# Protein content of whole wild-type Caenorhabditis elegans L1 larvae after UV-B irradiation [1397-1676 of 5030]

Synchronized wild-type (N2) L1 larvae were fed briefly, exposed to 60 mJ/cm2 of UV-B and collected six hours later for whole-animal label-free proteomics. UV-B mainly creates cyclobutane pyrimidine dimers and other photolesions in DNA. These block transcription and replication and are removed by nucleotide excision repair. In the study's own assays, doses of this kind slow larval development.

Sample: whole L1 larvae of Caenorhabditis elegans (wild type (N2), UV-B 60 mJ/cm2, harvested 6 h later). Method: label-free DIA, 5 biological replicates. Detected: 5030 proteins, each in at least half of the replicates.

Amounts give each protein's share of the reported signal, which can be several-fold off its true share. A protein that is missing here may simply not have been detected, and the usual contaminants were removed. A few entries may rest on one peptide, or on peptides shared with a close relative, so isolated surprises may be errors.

  hira-1 – Protein HIRA — 110 ppm
  CELE_Y48C3A.3 – Failed axon connections homolog — 110 ppm
  bas-1 – Biogenic Amine Synthesis related — 110 ppm
  CELE_R07E3.1 – Pept_C1 domain-containing protein — 110 ppm
  pde-6 – Probable 3',5'-cyclic phosphodiesterase pde-6 — 110 ppm
  CELE_F55F10.1 – Midasin — 110 ppm
  pbo-1 – EF-hand domain-containing protein — 110 ppm
  CELE_Y39G10AR.9 – WD_REPEATS_REGION domain-containing protein — 110 ppm
  CELE_Y73B6BL.27 – CS domain-containing protein — 110 ppm
  tag-147 – BTB domain-containing protein — 110 ppm
  CELE_F13G3.10 – Nascent polypeptide-associated complex subunit alpha-like UBA domain-containing protein — 110 ppm
  ccdc-47 – CCDC (Human Coiled Coil Domain Containing) homolog — 110 ppm
  rpb-7 – RNA Polymerase II (B) subunit — 110 ppm
  tag-123 – Transmembrane 9 superfamily member — 110 ppm
  pinn-4 – Peptidyl-prolyl cis-trans isomerase — 110 ppm
  ric-4 – Synaptosomal-associated protein — 110 ppm
  CELE_Y52E8A.3 – protein-disulfide reductase — 110 ppm
  got-2.1 – Aspartate aminotransferase — 110 ppm
  CELE_K08D8.6 – CUB-like domain-containing protein — 110 ppm
  CELE_T11B7.5 – Secreted protein — 110 ppm
  CELE_W02B12.1 – Lipase_GDSL domain-containing protein — 110 ppm
  CELE_F27C1.6 – Small-subunit processome — 110 ppm
  C29F7.2 – CHK kinase-like domain-containing protein — 110 ppm
  mrpl-2 – Mitochondrial Ribosomal Protein, Large — 110 ppm
  sma-1 – Spectrin beta chain — 110 ppm
  C16A3.4 – C2H2-type domain-containing protein — 110 ppm
  pap-1 – Poly-A Polymerase — 110 ppm
  rpb-3 – RNA Polymerase II (B) subunit — 110 ppm
  CELE_F53H1.1 – RNA helicase — 110 ppm
  fnta-1 – FarNesylTransferase, Alpha subunit — 110 ppm
  mcm-7 – DNA helicase — 110 ppm
  dgn-1 – DystroGlycaN — 110 ppm
  CELE_K04F10.7 – Protein FAM76A — 110 ppm
  vps-24 – Related to yeast Vacuolar Protein Sorting factor — 110 ppm
  CELE_Y106G6H.14 – Osteoclast-stimulating factor 1 — 110 ppm
  BE0003N10.1 – polyribonucleotide nucleotidyltransferase — 110 ppm
  evl-14 – Cnd1 domain-containing protein — 110 ppm
  sna-1 – Small Nuclear RNA (snRNA) Associated protein — 110 ppm
  ugt-23 – UDP-glucuronosyltransferase — 110 ppm
  hmp-1 – HuMPback (Dorsal lumps) — 110 ppm
  CELE_K02F2.5 – Conserved secreted protein — 110 ppm
  ile-2 – Intracellular LEctin — 110 ppm
  afd-1 – AFaDin (Actin filament binding protein) homolog — 110 ppm
  gei-4 – GEX Interacting protein — 110 ppm
  vps-37 – Related to yeast Vacuolar Protein Sorting factor — 110 ppm
  madd-3 – Probable dual specificity protein kinase madd-3 — 110 ppm
  gmpr-1 – GMP reductase — 110 ppm
  CELE_F53F4.14 – Replication stress response regulator SDE2 — 110 ppm
  ife-1 – Eukaryotic translation initiation factor 4E-1 — 110 ppm
  vps-35 – Vacuolar protein sorting-associated protein 35 — 110 ppm
  CELE_F23B12.1 – Serine/threonine-protein phosphatase — 110 ppm
  CELE_Y41D4A.4 – Transmembrane 9 superfamily member — 110 ppm
  CELE_Y55F3BR.6 – SHSP domain-containing protein — 110 ppm
  gck-4 – Germinal Center Kinase family — 110 ppm
  imb-2 – IMportin Beta family — 110 ppm
  CELE_M05B5.4 – PhosphoLipase A2 Group — 110 ppm
  CELE_F41B4.1 – ZM domain-containing protein — 110 ppm
  dpf-3 – Dipeptidyl Peptidase Four (IV) family — 110 ppm
  hum-9 – Heavy chain, Unconventional Myosin — 110 ppm
  CELE_R03H10.1 – F-box associated domain-containing protein — 110 ppm
  icln-1 – ICLN (ICLn) ion channel homolog — 110 ppm
  C52E12.1 – RING-type E3 ubiquitin transferase — 110 ppm
  C25A1.1 – FAM192A/Fyv6 N-terminal domain-containing protein — 100 ppm
  sup-36 – SUPpressor — 100 ppm
  apg-1 – AdaPtin, Gamma chain (Clathrin associated complex) — 100 ppm
  zig-9 – 2 (Zwei) IG domain protein — 100 ppm
  haf-7 – HAlF transporter (PGP related) — 100 ppm
  CELE_F38A1.8 – SRP54-type proteins GTP-binding domain-containing protein — 100 ppm
  far-5 – Fatty Acid/Retinol binding protein — 100 ppm
  zipt-9 – Zrt (ZRT), Irt-(IRT-) like Protein Transporter — 100 ppm
  CELE_Y54G11A.4 – Tetratricopeptide repeat protein 38 — 100 ppm
  CELE_F48D6.4 – 28S ribosomal protein S36, mitochondrial — 100 ppm
  CELE_F02E9.10 – WD_REPEATS_REGION domain-containing protein — 100 ppm
  CELE_Y95B8A.8 – DZF domain-containing protein — 100 ppm
  grld-1 – Glutamate Receptor Level Decreased — 100 ppm
  CELE_Y43F8B.2 – GSKIP domain-containing protein — 100 ppm
  lin-37 – Uncharacterized protein — 100 ppm
  cyp-14a5 – CYtochrome P450 family — 100 ppm
  CELE_R186.3 – ADP-ribosylation factor-related protein 1 — 100 ppm
  dod-18 – Downstream Of DAF-16 (Regulated by DAF-16) — 100 ppm
  CELE_F33H2.6 – Regulator of microtubule dynamics protein 1 — 100 ppm
  CELE_Y37A1B.17 – SH3 domain-containing GRB2-like protein — 100 ppm
  ttr-35 – TransThyretin-Related family domain — 100 ppm
  CELE_Y47A7.2 – Venom polypeptide — 100 ppm
  CELE_Y49E10.16 – Fungal lipase-type domain-containing protein — 100 ppm
  C50F2.4 – DUF281 domain-containing protein — 100 ppm
  clec-209 – C-type LECtin — 100 ppm
  CELE_F30F8.9 – Letm1 RBD domain-containing protein — 100 ppm
  gst-16 – Glutathione S-Transferase — 100 ppm
  pde-4 – Probable 3',5'-cyclic-AMP phosphodiesterase pde-4 — 100 ppm
  C32E8.9 – Ethylmalonyl-CoA decarboxylase — 100 ppm
  dhs-19 – DeHydrogenases, Short chain — 100 ppm
  CELE_W06H8.2 – NADH:flavin oxidoreductase/NADH oxidase N-terminal domain-containing protein — 100 ppm
  CD4.3 – Small ribosomal subunit protein uS10 domain-containing protein — 100 ppm
  cpn-4 – Calponin-homology (CH) domain-containing protein — 100 ppm
  lim-9 – LIM domain family — 100 ppm
  CELE_K01G5.9 – TASPase homolog — 100 ppm
  CELE_T02H6.1 – WD_REPEATS_REGION domain-containing protein — 100 ppm
  zip-4 – Transcription factor zip-4 — 100 ppm
  sqst-1 – SeQueSTosome related — 100 ppm
  phat-4 – PHAryngeal gland Toxin-related — 100 ppm
  prp-3 – Yeast PRP (Splicing factor) related — 100 ppm
  wdfy-3 – WD40 and FYVE domain protein — 100 ppm
  wdr-46 – WD repeat-containing protein 46 — 100 ppm
  CELE_F56C9.10 – BCAS3 WD40 domain-containing protein — 100 ppm
  CELE_F10C1.9 – Lamin — 100 ppm
  fkb-3 – Peptidylprolyl isomerase — 100 ppm
  CELE_R03H10.7 – Replication protein A OB domain-containing protein — 100 ppm
  lys-4 – LYSozyme — 100 ppm
  lron-3 – ELRR (Extracellular Leucine-Rich Repeat) ONly — 100 ppm
  pgp-2 – P-GlycoProtein related — 100 ppm
  cku-70 – Caenorhabditis KU — 100 ppm
  ech-7 – Enoyl-CoA Hydratase — 100 ppm
  CELE_M01H9.3 – Expressed conserved protein — 100 ppm
  pals-38 – Protein containing ALS2cr12 (ALS2CR12) domain — 100 ppm
  phf-10 – PHd Finger family — 100 ppm
  cox-17 – Cytochrome OXidase assembly protein — 100 ppm
  arf-6 – ADP-Ribosylation Factor related — 100 ppm
  CELE_Y119D3B.12 – LUC7 related splicing factor homolog — 100 ppm
  CELE_F11D5.1 – PH domain-containing protein — 100 ppm
  CELE_Y48A6B.7 – CMP/dCMP-type deaminase domain-containing protein — 100 ppm
  CELE_Y64H9A.2 – Neuropeptide-Like Protein — 100 ppm
  ulp-2 – Ubiquitin-like protease 2 — 100 ppm
  bpnt-1 – 3'(2'), 5'-BisPhosphate NucleoTidase 1 homolog — 100 ppm
  CELE_Y71H2AM.1 – Probable tRNA N6-adenosine threonylcarbamoyltransferase — 100 ppm
  CELE_F59E11.7 – T20D4.11-like domain-containing protein — 100 ppm
  ptr-23 – PaTched Related family — 100 ppm
  swan-2 – Seven WD repeats, AN11 family — 100 ppm
  dnj-19 – DNaJ domain (Prokaryotic heat shock protein) — 100 ppm
  CELE_T28B11.1 – F-box domain-containing protein — 100 ppm
  CELE_F49D11.10 – WD_REPEATS_REGION domain-containing protein — 100 ppm
  CELE_Y38F2AR.12 – Hydantoinase B/oxoprolinase domain-containing protein — 100 ppm
  sec-31 – Yeast SEC homolog — 100 ppm
  CELE_ZC416.6 – Peptidase M1 leukotriene A4 hydrolase/aminopeptidase C-terminal domain-containing protein — 100 ppm
  CELE_Y104H12D.3 – sphinganine-1-phosphate aldolase — 100 ppm
  CELE_Y54G2A.75 – Thioredoxin-like protein — 100 ppm
  CELE_F53E10.1 – MOSC domain-containing protein — 99 ppm
  fbxa-37 – F-box A protein — 99 ppm
  CELE_F53F8.5 – SAM domain-containing protein — 99 ppm
  CELE_Y57A10A.27 – Armadillo repeat-containing protein 4 — 99 ppm
  ctg-2 – CRAL/TRIO and GOLD domain containing — 99 ppm
  ensa-1 – ENdoSulfine Alpha — 99 ppm
  snx-6 – Sorting NeXin — 99 ppm
  CELE_K11B4.1 – Ig-like domain-containing protein — 99 ppm
  pqn-87 – Prion-like-(Q/N-rich)-domain-bearing protein — 99 ppm
  CELE_K09H11.1 – Acyl-CoA dehydrogenase family member 11 — 99 ppm
  trxr-1 – Thioredoxin reductase 1 — 99 ppm
  gck-1 – Germinal center kinase 1 — 99 ppm
  CELE_Y54G11A.7 – Tetratricopeptide repeat protein 38 — 98 ppm
  F15G9.1 – Uncharacterized protein F15G9.1 — 98 ppm
  nduf-2.2 – NADH Ubiquinone oxidoreductase Fe-S protein — 98 ppm
  C05C8.1 – ATP synthase subunit s, mitochondrial — 98 ppm
  C53H9.2 – Large subunit GTPase 1 homolog — 98 ppm
  CELE_F56B3.11 – TIM21-like protein, mitochondrial — 98 ppm
  mcm-3 – DNA helicase — 98 ppm
  stn-2 – SynTrophiN — 97 ppm
  rnp-2 – RNP (RRM RNA binding domain) containing — 97 ppm
  CELE_Y62E10A.23 – Mediator complex subunit 9 — 97 ppm
  grsp-2 – Glycine Rich Secreted Protein — 97 ppm
  CELE_F38B7.3 – PH domain-containing protein — 97 ppm
  srp-6 – Serine or cysteine protease inhibitor — 97 ppm
  CELE_E01A2.1 – GCS light chain — 97 ppm
  dro-1 – DR1 (One) transcription factor family — 97 ppm
  CELE_F17C11.2 – Neuronal small secreted protein — 97 ppm
  cku-80 – ATP-dependent DNA helicase II subunit 2 — 97 ppm
  acs-19 – Acetyl-coenzyme A synthetase — 97 ppm
  CELE_R04F11.3 – DNA polymerase delta subunit 3 — 96 ppm
  irg-3 – Infection Response protein — 96 ppm
  ethe-1 – ETHE1 (Human ETHylmalonic Encephalopathy) homolog — 96 ppm
  mog-3 – Masculinisation Of Germline — 96 ppm
  nrd-1 – NRD (Yeast Nuclear pre-mRNA Down-regulation) homolog — 96 ppm
  C48B6.10 – Small integral membrane protein 15 — 96 ppm
  ech-2 – Enoyl-CoA Hydratase — 96 ppm
  CELE_Y66D12A.10 – MITD1 C-terminal phospholipase D-like domain-containing protein — 96 ppm
  ZK512.2 – Probable ATP-dependent RNA helicase DDX55 homolog — 96 ppm
  CELE_K07F5.14 – NUC153 domain-containing protein — 96 ppm
  gst-34 – Glutathione S-Transferase — 96 ppm
  pph-5 – Serine/threonine-protein phosphatase 5 — 96 ppm
  pfkb-1.1 – 6-phosphofructo-2-kinase domain-containing protein — 96 ppm
  rpc-1 – DNA-directed RNA polymerase subunit — 96 ppm
  mlck-1 – Myosin Light Chain Kinase related — 96 ppm
  gst-19 – Glutathione S-Transferase — 96 ppm
  mrpl-13 – Mitochondrial Ribosomal Protein, Large — 95 ppm
  eel-1 – Enhancer of EfL-1 mutant phenotype — 95 ppm
  C46F11.4 – RNA helicase — 95 ppm
  exos-7 – EXOSome (Multiexonuclease complex) component — 95 ppm
  CELE_ZK550.3 – Peptidase M3A/M3B catalytic domain-containing protein — 95 ppm
  rpoa-1 – DNA-directed RNA polymerase subunit — 95 ppm
  CELE_M142.5 – AD domain-containing protein — 95 ppm
  nemp-1 – Nuclear envelope integral membrane protein — 95 ppm
  tep-1 – TEP (ThiolEster containing Protein) — 95 ppm
  C53H9.3 – 30S ribosomal protein S18 — 95 ppm
  cisd-3.1 – CDGSH Iron Sulfur Domain protein homolog — 95 ppm
  dhc-4 – Dynein Heavy Chain — 95 ppm
  nol-10 – NucleOLar protein — 95 ppm
  snfc-5 – SNF chromatin remodeling Complex component — 95 ppm
  CELE_Y53G8B.1 – maleylacetoacetate isomerase — 94 ppm
  CELE_ZC374.2 – Fibronectin type-III domain-containing protein — 94 ppm
  golg-2 – GOLGi associated coiled-coil protein homolog — 94 ppm
  CELE_VM106R.1 – BTB domain-containing protein — 94 ppm
  CELE_F18E9.3 – Clip domain-containing protein — 94 ppm
  srr-4 – Serpentine Receptor, class R — 94 ppm
  B0035.13 – Fungal lipase-type domain-containing protein — 94 ppm
  C17C3.1 – Palmitoyl-CoA hydrolase — 94 ppm
  pho-14 – Intestinal acid PHOsphatase — 94 ppm
  mrpl-10 – Mitochondrial Ribosomal Protein, Large — 94 ppm
  lect-2 – Leukocyte cell-derived chemotaxin-2 homolog — 93 ppm
  AC3.5 – Aminopeptidase-like protein AC3.5 — 93 ppm
  sir-2.1 – NAD-dependent protein deacetylase sir-2.1 — 93 ppm
  acl-14 – ACyLtransferase-like — 93 ppm
  sqrd-1 – Sulfide Quinone oxidoReDuctase — 93 ppm
  CELE_T11G6.8 – Pre-mRNA-splicing factor RBM22 — 93 ppm
  CELE_F47B8.3 – Glutaredoxin domain-containing protein — 93 ppm
  pptr-2 – Protein Phosphatase 2A (Two A) Regulatory subunit — 93 ppm
  mpz-1 – Multiple PDZ domain protein — 93 ppm
  CELE_F54C9.3 – Ovule protein — 93 ppm
  CELE_R12C12.5 – Charged multivesicular body protein 4b — 93 ppm
  efl-1 – E2F-like (Mammalian transcription factor) — 93 ppm
  CELE_JC8.2 – WD_REPEATS_REGION domain-containing protein — 93 ppm
  prdx-6 – PeRoxireDoXin — 92 ppm
  CELE_Y34B4A.9 – DUF19 domain-containing protein — 92 ppm
  unc-23 – BAG domain-containing protein — 92 ppm
  coh-1 – COHesin family — 92 ppm
  perm-3 – ER membrane protein complex subunit 4 — 92 ppm
  cka-1 – Choline Kinase A — 92 ppm
  B0491.7 – Diphthine synthase — 92 ppm
  C29G2.3 – DUF5683 domain-containing protein — 92 ppm
  CELE_Y48E1C.2 – carnosine N-methyltransferase — 92 ppm
  fdps-1 – Farnesyl DiPhosphate Synthetase — 92 ppm
  ehbp-1 – EH (Eps-15-homology) domain Binding Protein family — 92 ppm
  mlt-2 – ANK_REP_REGION domain-containing protein — 92 ppm
  bet-2 – BET (Two bromodomains) family protein — 92 ppm
  CELE_Y116A8C.30 – NADH dehydrogenase [ubiquinone] 1 alpha subcomplex subunit 12 — 91 ppm
  CELE_K11H12.4 – CUB_2 domain-containing protein — 91 ppm
  jmjd-5 – JuMonJi (Transcription factor) Domain protein — 91 ppm
  lpin-1 – LiPIN (Mammalian lipodystrophy associated) homolog — 91 ppm
  CELE_Y44E3A.4 – SH3 domain-containing protein — 91 ppm
  C10C5.3 – Aminoacylase — 91 ppm
  emc-1 – EMC Endoplasmic Membrane protein Complex (Yeast EMC) homolog — 91 ppm
  snrp-27 – Small Nuclear RibonucleoProtein homolog — 91 ppm
  dcp-66 – Transcription factor dcp-66 — 91 ppm
  ntl-4 – NOT-Like (Yeast CCR4/NOT complex component) — 91 ppm
  CELE_F59A2.5 – L antigen family member 3 — 91 ppm
  C06H2.2 – Phosphatidylcholine transfer protein — 91 ppm
  pyk-2 – Pyruvate kinase — 91 ppm
  CELE_F17C11.4 – OB domain-containing protein — 91 ppm
  adr-1 – A-to-I RNA editing regulator adr-1 — 91 ppm
  trx-4 – Thioredoxin — 91 ppm
  klo-1 – KLOtho (Mammalian aging-associated protein) homolog — 91 ppm
  mrpl-50 – Mitochondrial Ribosomal Protein, Large — 90 ppm
  vps-26 – Vacuolar protein sorting-associated protein 26 — 90 ppm
  CELE_F55G11.2 – CUB-like domain-containing protein — 90 ppm
  CELE_Y71H2B.4 – Lipoprotein — 90 ppm
  R151.8A – R151.8A protein — 90 ppm
  CELE_T07F8.4 – ELM2 domain-containing protein — 90 ppm
  ttr-29 – TransThyretin-Related family domain — 90 ppm
  sco-1 – SCO (Yeast Suppressor of Cytochrome Oxidase deficiency) homolog — 90 ppm
  mrpl-21 – Mitochondrial Ribosomal Protein, Large — 90 ppm
  pxd-1 – PleXin Domain containing — 90 ppm
  gcp-2.1 – Glutamate carboxypeptidase 2 homolog — 89 ppm
  eif-2bbeta – Eukaryotic Initiation Factor — 89 ppm
  ent-2 – Equilibrative Nucleoside Transporter — 89 ppm
  clp-7 – CaLPain family — 89 ppm
  R10E11.5 – Uncharacterized protein R10E11.5 — 89 ppm
  CELE_F25E2.3 – Acyl-CoA thioesterase II — 89 ppm
  pus-1 – tRNA pseudouridine synthase — 89 ppm
  CELE_F58B3.4 – NUC153 domain-containing protein — 89 ppm
  CELE_ZK596.1 – SXP/RAL-2 family protein Ani s 5-like cation-binding domain-containing protein — 89 ppm
  CELE_K07A1.10 – Large ribosomal subunit protein mL64 — 88 ppm
  C01F1.3 – dTDP-D-glucose 4,6-dehydratase — 88 ppm
  wago-1 – Argonaute protein wago-1 — 88 ppm
  CELE_T04A11.1 – Phenazine biosynthesis-like domain-containing protein — 88 ppm
  CELE_F13E9.11 – Transmembrane protein — 88 ppm
  C01F1.1 – Transcription initiation factor IIF subunit alpha — 88 ppm
  CELE_R186.8 – 39S ribosomal protein L33, mitochondrial — 88 ppm
  prg-1 – Piwi-like protein — 88 ppm
  ath-1 – Acyl protein THioesterase family — 88 ppm
  mvb-12 – MVB (Yeast MultiVesicular Body sorting factor) related — 88 ppm
  hpl-2 – Chromobox protein homolog hpl-2 — 88 ppm
  CELE_T26A8.4 – C3H1-type domain-containing protein — 88 ppm